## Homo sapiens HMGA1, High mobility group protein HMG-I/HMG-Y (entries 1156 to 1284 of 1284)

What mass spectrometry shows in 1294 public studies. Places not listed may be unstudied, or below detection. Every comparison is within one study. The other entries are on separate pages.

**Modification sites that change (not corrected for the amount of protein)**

S36 phosphorylation (P17096): human cardiac myocytes (HCM) in culture; 10% serum (10 min) vs untreated: 2.7-fold higher (n=4)
S36 phosphorylation (P17096): human NCI-H358 lung cancer cells; MRTX1257 (24 h) vs DMSO: 1.3-fold lower (n=4)
S36 phosphorylation (P17096): human HCT116 cells; Salmonella infection (2 h) vs uninfected: 2.2-fold lower (n=3)
S36 phosphorylation (P17096): human HCT116 cells; Salmonella infection for 2 h vs 30 min: 1.7-fold lower (n=3)
S36 phosphorylation (P17096): human Jurkat T cells; activation for 6 h vs unstimulated: 1.6-fold higher (n=3)
S36 phosphorylation (P17096): mononuclear cells from acute myeloid leukemia patient blood, snap-frozen; overnight delay vs direct processing, both snap-frozen: quantified only in overnight, snap-frozen (n=2)
S36 phosphorylation (P17096): human MIA PaCa-2 pancreatic cancer cells; MRTX1257 (24 h) vs DMSO: 1.9-fold lower (n=4)
S36 phosphorylation (P17096): human MM.1S multiple myeloma cells; z-VAD-FMK added to carfilzomib vs carfilzomib alone: 2.3-fold higher (n=3)
S36 phosphorylation (P17096): human retinal pigment epithelial cells; USP7 inhibitor (2 h) vs untreated: 1.4-fold higher (n=3)
S36 phosphorylation (P17096): human retinal pigment epithelial cells; USP7 inhibitor (4 h) vs untreated: 1.4-fold higher (n=2)
S36 phosphorylation (P17096): human RPE1 epithelial cells; DYRK1B-SFB overexpression (doxycycline, 36 h) vs DYRK1B control line: 1.4-fold lower (n=2)
S36 phosphorylation (P17096): human RPE-1 retinal pigment epithelial cells; kinase-dead DYRK1A(K188R)-SFB vs wild-type DYRK1A-SFB overexpression: 2.7-fold higher (n=4)
S36 phosphorylation (P17096): differentiated human SGBS adipocytes at day 12; 2 µM rosiglitazone vs solvent control: 9.9-fold lower (n=4)
S36 phosphorylation (P17096): human pluripotent stem cells differentiating into cerebral organoids; 4 days vs 0 min of differentiation: 1.3-fold lower (n=4)
S36 phosphorylation (P17096): human pluripotent stem cells differentiating into cerebral organoids; 8 days vs 0 min of differentiation: 1.6-fold lower (n=4)
S36 phosphorylation (P17096): human SW-480 colorectal adenocarcinoma cells; LB-100 (4 µM, 12 h) vs untreated: 4.9-fold higher (n=4)
S36 phosphorylation (P17096): human SW837 colorectal cancer cells; MRTX1257 (72 h) vs DMSO: 1.6-fold lower (n=4)
S36 phosphorylation (P17096): CMAS knockout THP-1 macrophages stimulated with LPS; lipid-tethered Siglec-9 glycopolypeptide vs vehicle, both with LPS for 5 min: 1.7-fold higher (n=3)
S36 phosphorylation (P17096): human U251 glioblastoma cells; 10 µM ALGERNON (72 h) vs untreated: 1.6-fold higher (n=4)
S36 phosphorylation (P17096): human U2OS osteosarcoma cells; ionizing irradiation vs untreated, urea lysis: 5.1-fold lower (n=3)
S36 phosphorylation (P17096): human U2OS osteosarcoma cells; ionizing irradiation vs untreated, RNA-Bee lysis: 3.9-fold lower (n=3)
S36 phosphorylation (P17096): orthotopic xenograft tumours of human HPAF-II pancreatic cancer cells in NSG mice; ETC-159 (56 h) vs vehicle: 1.9-fold lower (n=5)
S4 phosphorylation (P17096): human PANC-1 pancreatic carcinoma cells; vvDD-IL2 vaccinia virus infection vs mock: 3.6-fold higher (n=4)
S44 phosphorylation (P17096): human 59M ovarian cancer cells; carboplatin vs untreated, control siRNA: 3-fold higher (n=4)
S44 phosphorylation (P17096): human 59M ovarian cancer cells; CT45 siRNA vs control siRNA, untreated: 1.8-fold higher (n=4)
S44 phosphorylation (P17096): human A549-ACE2 cells; SARS-CoV-2 infection (24 h) vs mock: 2.5-fold higher (n=3)
S44 phosphorylation (P17096): human BE(2)-C MYCN-amplified neuroblastoma cells; MitoQ vs untreated: 11-fold higher (n=3)
S44 phosphorylation (P17096): human NCI-H358 lung cancer cells; MRTX1257 (72 h) vs DMSO: 1.9-fold lower (n=4)
S44 phosphorylation (P17096): human HCT116 cells; Salmonella infection (30 min) vs uninfected: 2-fold lower (n=3)
S44 phosphorylation (P17096): human HCT116 cells; Salmonella infection for 2 h vs 30 min: 3-fold higher (n=3)
S44 phosphorylation (P17096): human foreskin fibroblast HFF-1 cells; monkeypox virus infection (24 h) vs mock: 5.6-fold higher (n=5)
S44 phosphorylation (P17096): human Jurkat T cells; activation for 15 min vs unstimulated: 3.9-fold higher (n=3)
S44 phosphorylation (P17096): human Jurkat T cells; activation for 6 h vs unstimulated: 8.3-fold higher (n=3)
S44 phosphorylation (P17096): human Jurkat T cells; activation for 18 h vs unstimulated: 2.6-fold higher (n=3)
S44 phosphorylation (P17096): mononuclear cells from acute myeloid leukemia patient blood, snap-frozen; overnight delay vs direct processing, both snap-frozen: 13-fold higher (n=2)
S44 phosphorylation (P17096): human MCF-7 breast cancer cells; FGF4 (1 h) vs untreated: 2.7-fold higher (n=3)
S44 phosphorylation (P17096): human MCF7 breast cancer cells; tamoxifen-resistant (TAMR) vs parental, both serum-starved and unstimulated: 130-fold higher (n=3)
S44 phosphorylation (P17096): human MDA-MB-231 breast cancer cells; 500 nM HSND80 (24 h) vs DMSO: 3.1-fold higher (n=4)
S44 phosphorylation (P17096): human MIA PaCa-2 pancreatic cancer cells grown in 3D ultra-low adherence culture; ARS-1620 (24 h) vs DMSO: 2.9-fold higher (n=3)
S44 phosphorylation (P17096): human MIA PaCa-2 pancreatic cancer cells; MRTX1257 (24 h) vs DMSO: 2.5-fold higher (n=4)
S44 phosphorylation (P17096): human OE19 oesophageal adenocarcinoma cells; lapatinib (24 h) vs DMSO: 2.9-fold higher (n=3)
S44 phosphorylation (P17096): human PANC-1 pancreatic carcinoma cells; vvDD-IL2 vaccinia virus infection vs mock: 3-fold higher (n=4)
S44 phosphorylation (P17096): human pancreatic ductal adenocarcinoma cells; copanlisib (24 h) vs vehicle control (24 h): 2.3-fold lower (n=3)
S44 phosphorylation (P17096): human RPE-1 retinal pigment epithelial cells; DYRK1A(WT)-SFB overexpression vs parental: 1.8-fold lower (n=4)
S44 phosphorylation (P17096): human RPE-1 retinal pigment epithelial cells; kinase-dead DYRK1A(K188R)-SFB vs wild-type DYRK1A-SFB overexpression: 2.2-fold higher (n=4)
S44 phosphorylation (P17096): human pluripotent stem cells differentiating into cerebral organoids; 8 days vs 0 min of differentiation: 1.6-fold lower (n=4)
S44 phosphorylation (P17096): human SW-480 colorectal adenocarcinoma cells; LB-100 (4 µM, 12 h) vs untreated: 3.8-fold higher (n=4)
S44 phosphorylation (P17096): human U2OS osteosarcoma cells; ionizing irradiation vs untreated, urea lysis: 9.5-fold higher (n=3)
S44 phosphorylation (P17096): human U2OS osteosarcoma cells; ionizing irradiation vs untreated, RNA-Bee lysis: 9.4-fold higher (n=3)
S44 phosphorylation (P17096): orthotopic xenograft tumours of human HPAF-II pancreatic cancer cells in NSG mice; ETC-159 (56 h) vs vehicle: 2-fold lower (n=5)
S49 phosphorylation (P17096): human foreskin fibroblast HFF-1 cells; monkeypox virus infection (12 h) vs mock: 2.1-fold lower (n=5)
S49 phosphorylation (P17096): human ML-1 cells; 10% serum (10 min) vs untreated: 3.3-fold lower (n=4)
S49 phosphorylation (P17096): human PANC-1 pancreatic carcinoma cells; vvDD-IL2 vaccinia virus infection vs mock: 1.8-fold higher (n=4)
S5 phosphorylation (P17096): human foreskin fibroblast HFF-1 cells; monkeypox virus infection (24 h) vs mock: quantified only in MPXV 24 h (n=5)
S5 phosphorylation (P17096): human PANC-1 pancreatic carcinoma cells; vvDD-IL2 vaccinia virus infection vs mock: 2.7-fold higher (n=4)
S6 phosphorylation (P17096): human SW-480 colorectal adenocarcinoma cells; LB-100 (4 µM, 12 h) vs untreated: 2.1-fold higher (n=4)
S8 phosphorylation (P17096): human NCI-H358 lung cancer cells; MRTX1257 (72 h) vs DMSO: 2.4-fold lower (n=4)
S8 phosphorylation (P17096): human foreskin fibroblast HFF-1 cells; monkeypox virus infection (24 h) vs mock: quantified only in MPXV 24 h (n=5)
S8 phosphorylation (P17096): human PANC-1 pancreatic carcinoma cells; vvDD-IL2 vaccinia virus infection vs mock: 4.4-fold higher (n=4)
S9 phosphorylation (P17096): human BE(2)-C MYCN-amplified neuroblastoma cells; MitoQ vs untreated: quantified only in MitoQ (n=3)
S9 phosphorylation (P17096): human foreskin fibroblast HFF-1 cells; monkeypox virus infection (24 h) vs mock: 3.7-fold higher (n=5)
S9 phosphorylation (P17096): human HMEC-1 microvascular endothelial cells; calcium ionophore-derived EVs (30 min) vs PBS: 1.6-fold higher (n=3)
S9 phosphorylation (P17096): human Jurkat T cells; activation for 6 h vs unstimulated: 3.3-fold higher (n=3)
S9 phosphorylation (P17096): human Jurkat T cells; activation for 18 h vs unstimulated: 2-fold higher (n=3)
S9 phosphorylation (P17096): mononuclear cells from acute myeloid leukemia patient blood, snap-frozen; overnight delay vs direct processing, both snap-frozen: 10-fold higher (n=2)
S9 phosphorylation (P17096): human MIA PaCa-2 pancreatic cancer cells; MRTX1257 (24 h) vs DMSO: 3.2-fold higher (n=4)
S9 phosphorylation (P17096): human MM.1S multiple myeloma cells; z-VAD-FMK added to carfilzomib vs carfilzomib alone: 3.5-fold lower (n=3)
S9 phosphorylation (P17096): human OE19 oesophageal adenocarcinoma cells; lapatinib (24 h) vs DMSO: 5.4-fold higher (n=3)
S9 phosphorylation (P17096): human OVCAR5 ovarian cancer cells; cisplatin for 24 h vs untreated, V5 control cells: 1.9-fold higher (n=4)
S9 phosphorylation (P17096): human PANC-1 pancreatic carcinoma cells; vvDD-IL2 vaccinia virus infection vs mock: 3.6-fold higher (n=4)
S9 phosphorylation (P17096): human RPE1 epithelial cells; DYRK1B-SFB overexpression (doxycycline, 36 h) vs DYRK1B control line: 1.9-fold higher (n=2)
S9 phosphorylation (P17096): human SW-480 colorectal adenocarcinoma cells; LB-100 (4 µM, 12 h) vs untreated: 1.6-fold higher (n=4)
S9 phosphorylation (P17096): human U2OS osteosarcoma cells; ionizing irradiation vs untreated, urea lysis: 9.9-fold higher (n=3)
S9 phosphorylation (P17096): human U2OS osteosarcoma cells; ionizing irradiation vs untreated, RNA-Bee lysis: 10-fold higher (n=3)
S9 phosphorylation (P17096): human U937 cells (control clones); TNF (3 h) vs DMSO vehicle: 3.6-fold higher (n=7)
S99 phosphorylation (P17096): human retinal pigment epithelial cells; okadaic acid vs untreated: 1.3-fold lower (n=3)
S99 phosphorylation (P17096): differentiated human SGBS adipocytes at day 12; 2 µM rosiglitazone vs solvent control: quantified only in solvent (n=4)
S99 phosphorylation (P17096): differentiated human SGBS adipocytes at day 12 vs human SGBS preadipocytes; differentiated adipocytes (solvent) vs preadipocytes: 22-fold lower (n=4)
S99 phosphorylation (P17096): human U2OS cells; longdaysin (10 µM, 48 h) vs DMSO: 1.4-fold higher (n=3)
S99 phosphorylation (P17096): human U2OS cells; roscovitine (10 µM, 48 h) vs DMSO: 1.4-fold higher (n=3)
T21 phosphorylation (P17096): human retinal pigment epithelial cells; USP7 inhibitor (2 h) vs untreated: 3.3-fold higher (n=3)
T21 phosphorylation (P17096): human retinal pigment epithelial cells; USP7 inhibitor (4 h) vs untreated: 3-fold higher (n=2)
T21 phosphorylation (P17096): human retinal pigment epithelial cells; okadaic acid vs untreated: 3.7-fold higher (n=3)
T39 phosphorylation (P17096): human BL-2 Burkitt lymphoma cells; 30 min anti-IgM stimulation vs unstimulated, both with DMSO solvent: 1.9-fold lower (n=2)
T39 phosphorylation (P17096): human PANC-1 pancreatic carcinoma cells; vvDD-IL2 vaccinia virus infection vs mock: 1.5-fold lower (n=4)
T39 phosphorylation (P17096): human pancreatic ductal adenocarcinoma cells; copanlisib plus subasumstat (24 h) vs vehicle control (24 h): 1.8-fold lower (n=3)
T39 phosphorylation (P17096): human RPE1 epithelial cells; DYRK1B-SFB overexpression (doxycycline, 36 h) vs DYRK1B control line: 1.7-fold lower (n=2)
T39 phosphorylation (P17096): human pluripotent stem cells differentiating into cerebral organoids; 4 days vs 0 min of differentiation: 1.7-fold lower (n=4)
T39 phosphorylation (P17096): human pluripotent stem cells differentiating into cerebral organoids; 8 days vs 0 min of differentiation: 2.1-fold lower (n=4)
T53 phosphorylation (P17096): human 59M ovarian cancer cells; CT45 siRNA vs control siRNA, untreated: 6-fold higher (n=4)
T53 phosphorylation (P17096): human 59M ovarian cancer cells; CT45 siRNA vs control siRNA, carboplatin: 1.9-fold higher (n=4)
T53 phosphorylation (P17096): human BE(2)-C MYCN-amplified neuroblastoma cells; MitoQ vs untreated: 3.3-fold lower (n=3)
T53 phosphorylation (P17096): human BE(2)-C MYCN-amplified neuroblastoma cells; vincristine vs untreated: 4.8-fold higher (n=3)
T53 phosphorylation (P17096): human BE(2)-C MYCN-amplified neuroblastoma cells; MitoQ plus DPI vs untreated: 3.7-fold lower (n=3)
T53 phosphorylation (P17096): human BL-2 Burkitt lymphoma cells; 30 min anti-IgM stimulation vs unstimulated, both with DMSO solvent: 2.1-fold lower (n=2)
T53 phosphorylation (P17096): human cardiac myocytes (HCM) in culture; 10% serum (10 min) vs untreated: 3.3-fold lower (n=4)
T53 phosphorylation (P17096): human NCI-H358 lung cancer cells; MRTX1257 (24 h) vs DMSO: 2.1-fold lower (n=4)
T53 phosphorylation (P17096): human HCT116 cells; Salmonella infection (30 min) vs uninfected: 4.8-fold lower (n=3)
T53 phosphorylation (P17096): human HCT116 cells; Salmonella infection (2 h) vs uninfected: 3.6-fold lower (n=3)
T53 phosphorylation (P17096): human Jurkat T cells; activation for 6 h vs unstimulated: 1.9-fold higher (n=3)
T53 phosphorylation (P17096): mononuclear cells from acute myeloid leukemia patient blood, snap-frozen; overnight delay vs direct processing, both snap-frozen: quantified only in overnight, snap-frozen (n=2)
T53 phosphorylation (P17096): human MDA-MB-231 breast cancer cells; 500 nM HSND80 (4 h) vs DMSO: 1.8-fold higher (n=4)
T53 phosphorylation (P17096): human MIA PaCa-2 pancreatic cancer cells; MRTX1257 (24 h) vs DMSO: 3-fold lower (n=4)
T53 phosphorylation (P17096): human ML-1 cells; 10% serum (10 min) vs untreated: 5.5-fold lower (n=4)
T53 phosphorylation (P17096): human OVCAR5 ovarian cancer cells; cisplatin for 24 h vs untreated, V5 control cells: 1.9-fold lower (n=4)
T53 phosphorylation (P17096): human OVCAR5 ovarian cancer cells; cisplatin for 24 h vs untreated, V5-CT45 cells: 2.4-fold lower (n=4)
T53 phosphorylation (P17096): human PANC-1 pancreatic carcinoma cells; vvDD-IL2 vaccinia virus infection vs mock: 1.5-fold lower (n=4)
T53 phosphorylation (P17096): human pancreatic ductal adenocarcinoma cells; copanlisib (24 h) vs vehicle control (24 h): 2.4-fold lower (n=3)
T53 phosphorylation (P17096): human pancreatic ductal adenocarcinoma cells; copanlisib plus subasumstat (24 h) vs vehicle control (24 h): 1.9-fold lower (n=3)
T53 phosphorylation (P17096): human RPE1 epithelial cells; DYRK1B-SFB overexpression (doxycycline, 36 h) vs DYRK1B control line: 6-fold lower (n=2)
T53 phosphorylation (P17096): human RPE-1 retinal pigment epithelial cells; kinase-dead DYRK1A(K188R)-SFB vs wild-type DYRK1A-SFB overexpression: 5.2-fold higher (n=4)
T53 phosphorylation (P17096): human pluripotent stem cells differentiating into cerebral organoids; 4 days vs 0 min of differentiation: 1.6-fold lower (n=4)
T53 phosphorylation (P17096): human pluripotent stem cells differentiating into cerebral organoids; 8 days vs 0 min of differentiation: 1.8-fold lower (n=4)
T53 phosphorylation (P17096): human SW-480 colorectal adenocarcinoma cells; LB-100 (4 µM, 12 h) vs untreated: 4.2-fold higher (n=4)
T53 phosphorylation (P17096): human SW837 colorectal cancer cells; MRTX1257 (24 h) vs DMSO: 1.5-fold lower (n=4)
T53 phosphorylation (P17096): human SW837 colorectal cancer cells; MRTX1257 (72 h) vs DMSO: 1.8-fold lower (n=4)
T53 phosphorylation (P17096): CMAS knockout THP-1 macrophages stimulated with LPS; lipid-tethered Siglec-9 glycopolypeptide vs vehicle, both with LPS for 5 min: 1.8-fold lower (n=3)
T53 phosphorylation (P17096): human U251 glioblastoma cells; 1 µM L41 (72 h) vs untreated: 1.9-fold lower (n=4)
T53 phosphorylation (P17096): human U251 glioblastoma cells; 10 µM L41 (72 h) vs untreated: 2-fold lower (n=4)
T53 phosphorylation (P17096): human U251 glioblastoma cells; 10 µM ALGERNON (72 h) vs untreated: 1.8-fold higher (n=4)
T53 phosphorylation (P17096): human U2OS osteosarcoma cells; ionizing irradiation vs untreated, urea lysis: 4.7-fold lower (n=3)
T53 phosphorylation (P17096): human U2OS osteosarcoma cells; ionizing irradiation vs untreated, RNA-Bee lysis: 4.5-fold lower (n=3)
T78 phosphorylation (P17096): human BL-2 Burkitt lymphoma cells; 30 min anti-IgM stimulation vs unstimulated, both with DMSO solvent: 3.6-fold lower (n=2)
T78 phosphorylation (P17096): human MIA PaCa-2 pancreatic cancer cells; MRTX1257 (24 h) vs DMSO: 2.7-fold lower (n=4)
T78 phosphorylation (P17096): human PANC-1 pancreatic carcinoma cells; vvDD-IL2 vaccinia virus infection vs mock: 1.8-fold higher (n=4)
T78 phosphorylation (P17096): human retinal pigment epithelial cells; okadaic acid vs untreated: 2.6-fold lower (n=3)
T78 phosphorylation (P17096): human pluripotent stem cells differentiating into cerebral organoids; 4 days vs 0 min of differentiation: 1.7-fold lower (n=4)
T78 phosphorylation (P17096): human pluripotent stem cells differentiating into cerebral organoids; 8 days vs 0 min of differentiation: 2.2-fold lower (n=4)
T78 phosphorylation (P17096): human SW837 colorectal cancer cells; MRTX1257 (72 h) vs DMSO: 1.9-fold lower (n=4)